PP_4768 Exonuclease, Pseudomonas putida

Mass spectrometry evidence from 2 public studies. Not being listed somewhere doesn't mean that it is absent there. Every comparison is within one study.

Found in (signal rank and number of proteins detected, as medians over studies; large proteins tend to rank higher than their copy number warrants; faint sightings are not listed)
  cultured cells: no. 2300 of 3700 (1 study)

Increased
  0.2 mM NaF vs no NaF in crcB deletion, in Pseudomonas putida KT2440 cells in early exponential growth: 1.5-fold (n=3)

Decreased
  0.5 uM PQQ vs DMSO, start-phase culture, in Pseudomonas putida KT2440 cells: 1.6-fold (n=4)